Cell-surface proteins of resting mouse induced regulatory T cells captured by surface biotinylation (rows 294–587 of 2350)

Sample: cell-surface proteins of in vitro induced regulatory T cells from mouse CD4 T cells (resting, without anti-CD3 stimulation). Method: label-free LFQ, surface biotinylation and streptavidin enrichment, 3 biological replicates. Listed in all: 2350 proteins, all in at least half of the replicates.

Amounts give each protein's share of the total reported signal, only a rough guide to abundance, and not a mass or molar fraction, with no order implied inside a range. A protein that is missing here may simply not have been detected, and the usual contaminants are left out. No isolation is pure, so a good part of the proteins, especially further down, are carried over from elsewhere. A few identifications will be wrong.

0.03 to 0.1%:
- Abcf1 (ATP-binding cassette sub-family F member 1)	known location: cytoplasm and nucleus
- Acaa2 (3-ketoacyl-CoA thiolase, mitochondrial)	known location: mitochondrion
- Acaca (Acetyl-CoA carboxylase 1)	known location: cytoplasm and cytosol
- Acat1 (Acetyl-CoA acetyltransferase, mitochondrial)	known location: mitochondrion
- Actn4 (Alpha-actinin-4)	known location: nucleus and cytoplasm
- Actr2 (Actin-related protein 2)	known location: cytoplasm and cytoskeleton
- Akap13 (A-kinase anchor protein 13)	known location: cytoplasm and cytosol
- Alyref/Alyref2 (THO complex subunit 4)	known location: nucleus and cytoplasm
- Ankrd44 (Serine/threonine-protein phosphatase 6 regulatory ankyrin repeat subunit B)
- Anxa2 (Annexin A2)	known location: secreted and extracellular space
- Ap1m1 (AP-1 complex subunit mu-1)	known location: Golgi and cytoplasmic vesicle
- Ap3d1 (AP-3 complex subunit delta-1)	known location: cytoplasm and Golgi
- Arhgdia (Rho GDP-dissociation inhibitor 1)	known location: cytoplasm
- Arhgdib (Rho GDP-dissociation inhibitor 2)	known location: cytoplasm and cytosol
- Atad2 (ATPase family AAA domain-containing protein 2)	known location: nucleus
- Bin1 (Myc box-dependent-interacting protein 1)	known location: nucleus and cytoplasm
- Bub3 (Mitotic checkpoint protein BUB3)	known location: nucleus and chromosome
- Cacybp (Calcyclin-binding protein)	known location: nucleus and cytoplasm
- Calm3/Calm2/Calm1/… (Calmodulin-3)	known location: cytoplasm and cytoskeleton
- Camk2d (Calcium/calmodulin-dependent protein kinase type II subunit delta)	known location: cell membrane and sarcolemma
- Caprin1 (Caprin-1)	known location: cytoplasm and cytoplasmic ribonucleoprotein granule
- Cct2 (T-complex protein 1 subunit beta)	known location: cytoplasm
- Cct3 (T-complex protein 1 subunit gamma)	known location: cytoplasm
- Cct5 (T-complex protein 1 subunit epsilon)	known location: cytoplasm and cytoskeleton
- Cct6a (T-complex protein 1 subunit zeta)	known location: cytoplasm
- Cd226 (CD226 antigen)	known location: cell membrane
- Cd28 (T-cell-specific surface glycoprotein CD28)	known location: cell membrane
- Cd96 (T-cell surface protein tactile)	known location: membrane
- Cdc42 (Cell division control protein 42 homolog)	known location: cell membrane and midbody
- Chd4 (Chromodomain-helicase-DNA-binding protein 4)	known location: nucleus and cytoplasm
- Clec2d (C-type lectin domain family 2 member D)	known location: cell membrane
- Cltc (Clathrin heavy chain 1)	known location: cytoplasmic vesicle membrane and membrane
- Cnp (2',3'-cyclic-nucleotide 3'-phosphodiesterase)	known location: membrane and melanosome
- Copb1 (Coatomer subunit beta)	known location: cytoplasm and Golgi
- Cotl1 (Coactosin-like protein)	known location: cytoplasm and cytoskeleton
- Cox4i1 (Cytochrome c oxidase subunit 4 isoform 1, mitochondrial)	known location: mitochondrion
- Cyb5b (Cytochrome b5 type B)	known location: mitochondrion
- Cyfip2 (Cytoplasmic FMR1-interacting protein 2)	known location: cytoplasm and nucleus
- Dars1 (Aspartate--tRNA ligase, cytoplasmic)	known location: cytoplasm
- Ddx17 (Probable ATP-dependent RNA helicase DDX17)	known location: nucleus and nucleolus
- Ddx39a (ATP-dependent RNA helicase DDX39A)	known location: nucleus and cytoplasm
- Ddx47 (Probable ATP-dependent RNA helicase DDX47)	known location: nucleus and nucleolus
- Dhx9 (ATP-dependent RNA helicase A)	known location: nucleus and nucleoplasm
- Diaph1 (Protein diaphanous homolog 1)	known location: cell membrane and cell projection
- Dlst (Dihydrolipoyllysine-residue succinyltransferase component of 2-oxoglutarate dehydrogenase complex, mitochondrial)	known location: mitochondrion and nucleus
- Dock10 (Dedicator of cytokinesis protein 10)	known location: nucleus and cytoplasm
- Dock2 (Dedicator of cytokinesis protein 2)	known location: endomembrane system and cytoplasm
- Dpp4 (Dipeptidyl peptidase 4)	known location: secreted and cell membrane
- Dpysl2 (Dihydropyrimidinase-related protein 2)	known location: cytoplasm and cytosol
- Dsp (Desmoplakin)	known location: cell junction and desmosome
- Eef1b (Elongation factor 1-beta)
- Eef1d (Elongation factor 1-delta)	known location: nucleus
- Eif4a1 (Eukaryotic initiation factor 4A-I)	known location: cytoplasm and perinuclear region
- Entpd1 (Ectonucleoside triphosphate diphosphohydrolase 1)	known location: membrane and caveola
- Eprs1 (Bifunctional glutamate/proline--tRNA ligase)	known location: cytoplasm and cytosol
- Eral1 (GTPase Era, mitochondrial)	known location: mitochondrion
- Esyt1 (Extended synaptotagmin-1)	known location: endoplasmic reticulum and cell membrane
- Ewsr1 (RNA-binding protein EWS)	known location: nucleus and cytoplasm
- Fasn (Fatty acid synthase)	known location: cytoplasm and melanosome
- Fermt3 (Fermitin family homolog 3)	known location: cell projection and podosome
- Fkbp1a (Peptidyl-prolyl cis-trans isomerase FKBP1A)	known location: cytoplasm and cytosol
- Fnbp1 (Formin-binding protein 1)	known location: cytoplasm and cytoskeleton
- Foxp3 (Forkhead box protein P3)	known location: nucleus and cytoplasm
- Fxr1 (RNA-binding protein FXR1)	known location: cytoplasm and cytoplasmic ribonucleoprotein granule
- Ganab (Neutral alpha-glucosidase AB)	known location: endoplasmic reticulum and Golgi
- Gdi2 (Rab GDP dissociation inhibitor beta)	known location: cytoplasm and membrane
- Gimap4 (GTPase IMAP family member 4)	known location: cytoplasm and cytosol
- Glyr1 (Cytokine-like nuclear factor N-PAC)	known location: nucleus and chromosome
- Gnai3 (Guanine nucleotide-binding protein G(i) subunit alpha-3)	known location: cytoplasm and cell membrane
- Gpd2 (Glycerol-3-phosphate dehydrogenase, mitochondrial)	known location: mitochondrion
- Gspt1 (Eukaryotic peptide chain release factor GTP-binding subunit ERF3A)
- Gvin1 (Interferon-induced very large GTPase 1)	known location: cytoplasm and cytosol
- Hadha (Trifunctional enzyme subunit alpha, mitochondrial)	known location: mitochondrion
- Hcls1 (Hematopoietic lineage cell-specific protein)	known location: mitochondrion
- Hnrnpdl (Heterogeneous nuclear ribonucleoprotein D-like)	known location: nucleus and cytoplasm
- Hnrnph2 (Heterogeneous nuclear ribonucleoprotein H2)	known location: nucleus and nucleoplasm
- Hnrnpr (Heterogeneous nuclear ribonucleoprotein Q)
- Hspe1 (10 kDa heat shock protein, mitochondrial)	known location: mitochondrion
- Ifitm2 (Interferon-induced transmembrane protein 2)	known location: cell membrane and lysosome
- Igtp (Immunity-related GTPase family M protein 3)	known location: endoplasmic reticulum and cytoplasmic vesicle membrane
- Il18r1 (Interleukin-18 receptor 1)	known location: membrane
- Immt (MICOS complex subunit Mic60)	known location: mitochondrion
- Impdh2 (Inosine-5'-monophosphate dehydrogenase 2)	known location: cytoplasm and nucleus
- Kcnab2 (Voltage-gated potassium channel subunit beta-2)	known location: cytoplasm and membrane
- Khsrp (Far upstream element-binding protein 2)	known location: nucleus and cytoplasm
- Kpnb1 (Importin subunit beta-1)	known location: cytoplasm and nucleus
- Lmnb1 (Lamin-B1)	known location: nucleus
- Lrrc8c (Volume-regulated anion channel subunit LRRC8C)	known location: cell membrane and endoplasmic reticulum
- Lrrfip1 (Leucine-rich repeat flightless-interacting protein 1)	known location: nucleus and cytoplasm
- Mcm5 (DNA replication licensing factor MCM5)	known location: nucleus and chromosome
- Mcm7 (DNA replication licensing factor MCM7)	known location: nucleus and chromosome
- Mdh1 (Malate dehydrogenase, cytoplasmic)	known location: cytoplasm and cytosol
- Mki67 (Proliferation marker protein Ki-67)	known location: chromosome and nucleus
- Mtch2 (Mitochondrial carrier homolog 2)	known location: mitochondrion
- Ncstn (Nicastrin)	known location: membrane and cytoplasmic vesicle membrane
- Nherf1 (Na(+)/H(+) exchange regulatory cofactor NHE-RF1)	known location: cytoplasm and apical cell membrane
- Nono (Non-POU domain-containing octamer-binding protein)	known location: nucleus and nucleolus
- Nop2 (28S rRNA (cytosine-C(5))-methyltransferase)	known location: nucleus and nucleolus
- Nrp1 (Neuropilin-1)	known location: mitochondrion and cell membrane
- P10404 (MLV-related proviral Env polyprotein)	known location: virion membrane and cell membrane
- P4hb (Protein disulfide-isomerase)	known location: endoplasmic reticulum and melanosome
- Paics (Bifunctional phosphoribosylaminoimidazole carboxylase/phosphoribosylaminoimidazole succinocarboxamide synthetase)
- Pcbp2 (Poly(rC)-binding protein 2)	known location: nucleus and cytoplasm
- Pcca (Propionyl-CoA carboxylase alpha chain, mitochondrial)	known location: mitochondrion
- Pcna (Proliferating cell nuclear antigen)	known location: nucleus
- Pdia6 (Protein disulfide-isomerase A6)	known location: endoplasmic reticulum and cell membrane
- Pebp1 (Phosphatidylethanolamine-binding protein 1)	known location: cytoplasm
- Pfkp (ATP-dependent 6-phosphofructokinase, platelet type)	known location: cytoplasm
- Pfn2 (Profilin-2)	known location: cytoplasm and cytoskeleton
- Pgam1 (Phosphoglycerate mutase 1)
- Pgk1 (Phosphoglycerate kinase 1)	known location: cytoplasm and cytosol
- Pgrmc2 (Membrane-associated progesterone receptor component 2)	known location: membrane and nucleus
- Plec (Plectin)	known location: cytoplasm and cytoskeleton
- Ppp2r1a (Serine/threonine-protein phosphatase 2A 65 kDa regulatory subunit A alpha isoform)	known location: cytoplasm and nucleus
- Prkcsh (Glucosidase 2 subunit beta)	known location: endoplasmic reticulum
- Prnp (Major prion protein)	known location: cell membrane and Golgi
- Prpf8 (Pre-mRNA-processing-splicing factor 8)	known location: nucleus
- Psma5 (Proteasome subunit alpha type-5)	known location: cytoplasm and nucleus
- Psma6 (Proteasome subunit alpha type-6)	known location: cytoplasm and nucleus
- Psma7 (Proteasome subunit alpha type-7)	known location: cytoplasm and nucleus
- Psmb8 (Proteasome subunit beta type-8)	known location: cytoplasm and nucleus
- Ptbp1 (Polypyrimidine tract-binding protein 1)	known location: nucleus
- Ptges3 (Prostaglandin E synthase 3)	known location: cytoplasm
- Ptpn1 (Tyrosine-protein phosphatase non-receptor type 1)	known location: endoplasmic reticulum
- Ptpra (Receptor-type tyrosine-protein phosphatase alpha)	known location: cell membrane and cell junction
- Ptprj (Receptor-type tyrosine-protein phosphatase eta)	known location: cell membrane and cell projection
- Rab11b/Rab11a (Ras-related protein Rab-11B)	known location: recycling endosome membrane and cytoplasmic vesicle
- Rab1a (Ras-related protein Rab-1A)	known location: Golgi and endoplasmic reticulum
- Rab7a (Ras-related protein Rab-7a)	known location: cytoplasmic vesicle and phagosome membrane
- Rab8a (Ras-related protein Rab-8A)	known location: cell membrane and Golgi
- Rab8b (Ras-related protein Rab-8B)	known location: cell membrane and cytoplasmic vesicle
- Rac1/Rac3 (Ras-related C3 botulinum toxin substrate 1)	known location: cell membrane and melanosome
- Ranbp2 (E3 SUMO-protein ligase RanBP2)	known location: nucleus and nuclear pore complex
- Rap1a (Ras-related protein Rap-1A)	known location: cell membrane and cell junction
- Rasal3 (RAS protein activator like-3)	known location: cytoplasm and cell cortex
- Rbbp4 (Histone-binding protein RBBP4)	known location: nucleus and chromosome
- Rbm14 (RNA-binding protein 14)	known location: nucleus and nucleolus
- Rbm25 (RNA-binding protein 25)	known location: nucleus and cytoplasm
- Rbm3 (RNA-binding protein 3)	known location: nucleus and cytoplasm
- Rnh1 (Ribonuclease inhibitor)	known location: cytoplasm and nucleus
- Rpl12 (Large ribosomal subunit protein uL11)	known location: cytoplasm
- Rpl32 (Large ribosomal subunit protein eL32)	known location: cytoplasm
- Rpl36 (Large ribosomal subunit protein eL36)	known location: cytoplasm and cytosol
- Rpl5 (Large ribosomal subunit protein uL18)	known location: cytoplasm and nucleus
- Rps17 (Small ribosomal subunit protein eS17)	known location: cytoplasm and nucleus
- Rps7 (Small ribosomal subunit protein eS7)	known location: cytoplasm and cytoskeleton
- Rras2 (Ras-related protein R-Ras2)	known location: cell membrane and Golgi
- Rrbp1 (Ribosome-binding protein 1)	known location: endoplasmic reticulum
- Sdha (Succinate dehydrogenase [ubiquinone] flavoprotein subunit, mitochondrial)	known location: mitochondrion
- Sec61a1 (Protein transport protein Sec61 subunit alpha isoform 1)	known location: endoplasmic reticulum
- Septin6 (Septin-6)	known location: cytoplasm and cytoskeleton
- Septin7 (Septin-7)	known location: cytoplasm and chromosome
- Septin9 (Septin-9)	known location: cytoplasm and cytoskeleton
- Serbp1 (SERPINE1 mRNA-binding protein 1)	known location: cytoplasm and nucleus
- Set (Protein SET)	known location: cytoplasm and cytosol
- Sf3b1 (Splicing factor 3B subunit 1)	known location: nucleus
- Sf3b2 (Splicing factor 3B subunit 2)	known location: nucleus
- Sfpq (Splicing factor, proline- and glutamine-rich)	known location: nucleus and cytoplasm
- Sfxn1 (Sideroflexin-1)	known location: mitochondrion
- Sfxn3 (Sideroflexin-3)	known location: mitochondrion
- Slc25a12 (Electrogenic aspartate/glutamate antiporter SLC25A12, mitochondrial)	known location: mitochondrion
- Smarca4 (SWI/SNF-related matrix-associated actin-dependent regulator of chromatin subfamily A member 4)	known location: nucleus
- Snrnp200 (U5 small nuclear ribonucleoprotein 200 kDa helicase)	known location: nucleus
- Snrnp40 (U5 small nuclear ribonucleoprotein 40 kDa protein)	known location: nucleus
- Snrpd1 (Small nuclear ribonucleoprotein Sm D1)	known location: cytoplasm and cytosol
- Sp100 (Nuclear autoantigen Sp-100)	known location: nucleus and pml body
- Sp110 (Sp110 nuclear body protein)	known location: nucleus
- Srpk1 (SRSF protein kinase 1)	known location: cytoplasm and nucleus
- Srsf4 (Serine/arginine-rich splicing factor 4)	known location: nucleus
- Srsf7 (Serine/arginine-rich splicing factor 7)	known location: nucleus and cytoplasm
- Ssr1 (Translocon-associated protein subunit alpha)	known location: endoplasmic reticulum
- Stat1 (Signal transducer and activator of transcription 1)	known location: cytoplasm and nucleus
- Sub1 (Activated RNA polymerase II transcriptional coactivator p15)	known location: nucleus
- Sucla2 (Succinate--CoA ligase [ADP-forming] subunit beta, mitochondrial)	known location: mitochondrion
- Suox (Sulfite oxidase, mitochondrial)	known location: mitochondrion
- Sypl1 (Synaptophysin-like protein 1)	known location: cytoplasmic vesicle membrane and melanosome
- Tcof1 (Treacle protein)	known location: nucleus and nucleolus
- Tecr (Very-long-chain enoyl-CoA reductase)	known location: endoplasmic reticulum
- Thrap3 (Thyroid hormone receptor-associated protein 3)	known location: nucleus and nucleoplasm
- Tln1 (Talin-1)	known location: cell projection and ruffle membrane
- Tmed10 (Transmembrane emp24 domain-containing protein 10)	known location: endoplasmic reticulum and Golgi
- Tmed9 (Transmembrane emp24 domain-containing protein 9)	known location: endoplasmic reticulum and Golgi
- Top2a (DNA topoisomerase 2-alpha)	known location: cytoplasm and nucleus
- Tpm3 (Tropomyosin alpha-3 chain)	known location: cytoplasm and cytoskeleton
- Tpt1 (Translationally-controlled tumor protein)	known location: cytoplasm
- Trat1 (T-cell receptor-associated transmembrane adapter 1)	known location: cell membrane
- Trim28 (Transcription intermediary factor 1-beta)	known location: nucleus
- Tspan14 (Tetraspanin-14)	known location: cell membrane
- Tufm (Elongation factor Tu, mitochondrial)	known location: mitochondrion
- Twf2 (Twinfilin-2)	known location: cytoplasm and cytoskeleton
- Uba1 (Ubiquitin-like modifier-activating enzyme 1)	known location: cytoplasm and mitochondrion
- Uqcrh (Cytochrome b-c1 complex subunit 6, mitochondrial)	known location: mitochondrion
- Usp7 (Ubiquitin carboxyl-terminal hydrolase 7)	known location: nucleus and cytoplasm
- Vars1 (Valine--tRNA ligase)
- Vcp (Transitional endoplasmic reticulum ATPase)	known location: cytoplasm and cytosol
- Vrk1 (Serine/threonine-protein kinase VRK1)	known location: nucleus and cytoplasm
- Ywhaq (14-3-3 protein theta)	known location: cytoplasm
- Znf326 (DBIRD complex subunit ZNF326)	known location: nucleus

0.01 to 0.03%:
- Acly (ATP-citrate synthase)	known location: cytoplasm and cytosol
- Aifm1 (Apoptosis-inducing factor 1, mitochondrial)	known location: mitochondrion and cytoplasm
- Anp32a/Anp32c (Acidic leucine-rich nuclear phosphoprotein 32 family member A)	known location: nucleus and cytoplasm
- Anp32e (Acidic leucine-rich nuclear phosphoprotein 32 family member E)	known location: cytoplasm and nucleus
- Apobec3 (DNA dC->dU-editing enzyme APOBEC-3)	known location: cytoplasm
- Arhgef1 (Rho guanine nucleotide exchange factor 1)	known location: cytoplasm and membrane
- Atp5pd (ATP synthase peripheral stalk subunit d, mitochondrial)	known location: mitochondrion
- Bdh1 (D-beta-hydroxybutyrate dehydrogenase, mitochondrial)	known location: mitochondrion
- C1qbp (Complement component 1 Q subcomponent-binding protein, mitochondrial)	known location: mitochondrion and nucleus
- Calcrl (Calcitonin gene-related peptide type 1 receptor)	known location: cell membrane
- Cand1 (Cullin-associated NEDD8-dissociated protein 1)	known location: cytoplasm and nucleus
- Capn2 (Calpain-2 catalytic subunit)	known location: cytoplasm and cell membrane
- Capza1 (F-actin-capping protein subunit alpha-1)	known location: cytoplasm and cytoskeleton
- Cct7 (T-complex protein 1 subunit eta)	known location: cytoplasm
- Cct8 (T-complex protein 1 subunit theta)	known location: cytoplasm and cytoskeleton
- Cd69 (Early activation antigen CD69)	known location: cell membrane
- Csk (Tyrosine-protein kinase CSK)	known location: cytoplasm and cell membrane
- Ddx1 (ATP-dependent RNA helicase DDX1)	known location: nucleus and cytoplasm
- Ddx18 (ATP-dependent RNA helicase DDX18)	known location: nucleus and nucleolus
- Ddx39b (Spliceosome RNA helicase Ddx39b)	known location: nucleus and cytoplasm
- Dek (Protein DEK)	known location: nucleus
- Dnaja1 (DnaJ homolog subfamily A member 1)	known location: membrane and cytoplasm
- Ebp (3-beta-hydroxysteroid-Delta(8),Delta(7)-isomerase)	known location: endoplasmic reticulum and nucleus
- Eif2s3x (Eukaryotic translation initiation factor 2 subunit 3, X-linked)	known location: cytoplasm and cytosol
- Elmo1 (Engulfment and cell motility protein 1)	known location: cytoplasm and cell membrane
- Epb41l2 (Band 4.1-like protein 2)	known location: cytoplasm and cytoskeleton
- FAM120A (Constitutive coactivator of PPAR-gamma-like protein 1)	known location: cytoplasm and cell membrane
- Frg1 (Protein FRG1)	known location: nucleus and cajal body
- Grap2 (GRB2-related adaptor protein 2)	known location: nucleus and cytoplasm
- Grb2 (Growth factor receptor-bound protein 2)	known location: nucleus and cytoplasm
- Gzma (Granzyme A)	known location: secreted and cytoplasmic granule
- Hacd3 (Very-long-chain (3R)-3-hydroxyacyl-CoA dehydratase 3)	known location: endoplasmic reticulum
- Hadhb (Trifunctional enzyme subunit beta, mitochondrial)	known location: mitochondrion and endoplasmic reticulum
- Hdgf (Hepatoma-derived growth factor)	known location: nucleus and cytoplasm
- Hnrnpul1 (Heterogeneous nuclear ribonucleoprotein U-like protein 1)	known location: nucleus
- Ifi203 (Interferon activated gene 203)
- Ifi47 (GTP-binding protein)
- Ikzf1 (DNA-binding protein Ikaros)	known location: nucleus and cytoplasm
- Il16 (Pro-interleukin-16)	known location: secreted and cytoplasm
- Ilf3 (Interleukin enhancer-binding factor 3)	known location: nucleus and nucleolus
- Jaml (Junctional adhesion molecule-like)	known location: cell membrane and cell junction
- M6pr (Cation-dependent mannose-6-phosphate receptor)	known location: lysosome
- Mbnl1/Mbnl3 (Muscleblind-like protein 1)	known location: nucleus and cytoplasm
- Mcm3 (DNA replication licensing factor MCM3)	known location: nucleus and chromosome
- Mcm4 (DNA replication licensing factor MCM4)	known location: nucleus and chromosome
- Mcm6 (DNA replication licensing factor MCM6)	known location: nucleus and chromosome
- Me2 (NAD-dependent malic enzyme, mitochondrial)	known location: mitochondrion
- Mlec (Malectin)	known location: endoplasmic reticulum
- Mov10 (Putative helicase MOV-10)	known location: cytoplasm and p-body
- Mrpl44 (Large ribosomal subunit protein mL44)	known location: mitochondrion
- Mta2 (Metastasis-associated protein MTA2)	known location: nucleus
- Mtdh (Protein LYRIC)	known location: endoplasmic reticulum and nucleus
- Mtpn (Myotrophin)	known location: cytoplasm and nucleus
- Naa25 (N-alpha-acetyltransferase 25, NatB auxiliary subunit)	known location: cytoplasm
- Nap1l1 (Nucleosome assembly protein 1-like 1)	known location: nucleus and cytoplasm
- Ndufa10 (NADH dehydrogenase [ubiquinone] 1 alpha subcomplex subunit 10, mitochondrial)	known location: mitochondrion
- Pcid2 (PCI domain-containing protein 2)	known location: cytoplasm and nucleus
- Pdia4 (Protein disulfide-isomerase A4)	known location: endoplasmic reticulum and melanosome
- Pecam1 (Platelet endothelial cell adhesion molecule)	known location: cell membrane and membrane raft
- Phf6 (PHD finger protein 6)	known location: nucleus and nucleolus
- Plxnb2 (Plexin-B2)	known location: cell membrane
- Polr2a (DNA-directed RNA polymerase II subunit RPB1)	known location: nucleus and cytoplasm
- Prkar1a (cAMP-dependent protein kinase type I-alpha regulatory subunit)	known location: cell membrane
- Prmt1 (Protein arginine N-methyltransferase 1)	known location: nucleus and nucleoplasm
- Psma3 (Proteasome subunit alpha type-3)	known location: cytoplasm and nucleus
- Psma4 (Proteasome subunit alpha type-4)	known location: cytoplasm and nucleus
- Psmb1 (Proteasome subunit beta type-1)	known location: cytoplasm and nucleus
- Psmc1 (26S proteasome regulatory subunit 4)	known location: cytoplasm and nucleus
- Rab6a/Rab6b (Ras-related protein Rab-6A)	known location: Golgi and cytoplasmic vesicle
- Rars1 (Arginine--tRNA ligase, cytoplasmic)	known location: cytoplasm and cytosol
- Rasa3 (Ras GTPase-activating protein 3)
- Rbpj (Recombining binding protein suppressor of hairless)	known location: nucleus and cytoplasm
- Rpl35 (Large ribosomal subunit protein uL29)	known location: cytoplasm
- Rps5 (Small ribosomal subunit protein uS7)	known location: cytoplasm and nucleus
- Rsbn1l (Round spermatid basic protein 1-like)
- Safb (Scaffold attachment factor B1)	known location: nucleus
- Septin1 (Septin-1)	known location: cytoplasm and cytoskeleton
- Sf1 (Splicing factor 1)	known location: nucleus
- Sptan1 (Spectrin alpha chain, non-erythrocytic 1)	known location: cytoplasm and cytoskeleton
- Srp68 (Signal recognition particle subunit SRP68)	known location: cytoplasm and nucleus
- Srsf2 (Serine/arginine-rich splicing factor 2)	known location: nucleus and nucleoplasm
- Ssr4 (Translocon-associated protein subunit delta)	known location: endoplasmic reticulum
- Stat3 (Signal transducer and activator of transcription 3)	known location: cytoplasm and nucleus
- Stat5b (Signal transducer and activator of transcription 5B)	known location: cytoplasm and nucleus
- Sting1 (Stimulator of interferon genes protein)	known location: endoplasmic reticulum and cytoplasm
- Stip1 (Stress-induced-phosphoprotein 1)	known location: cytoplasm and nucleus
- Stk24 (Serine/threonine-protein kinase 24)	known location: cytoplasm and nucleus
- Stt3a (Dolichyl-diphosphooligosaccharide--protein glycosyltransferase subunit STT3A)	known location: endoplasmic reticulum
- Tapbp (Tapasin)	known location: endoplasmic reticulum
- Tpr (Nucleoprotein TPR)	known location: nucleus and nuclear pore complex
- Ubash3a (Ubiquitin-associated and SH3 domain-containing protein A)	known location: cytoplasm and nucleus
- Uqcrfs1 (Cytochrome b-c1 complex subunit Rieske, mitochondrial)	known location: mitochondrion
- Usp34 (Ubiquitin carboxyl-terminal hydrolase 34)
- Vasp (Vasodilator-stimulated phosphoprotein)	known location: cytoplasm and cytoskeleton
- Vav1 (Proto-oncogene vav)
- Xrn2 (5'-3' exoribonuclease 2)	known location: nucleus and nucleolus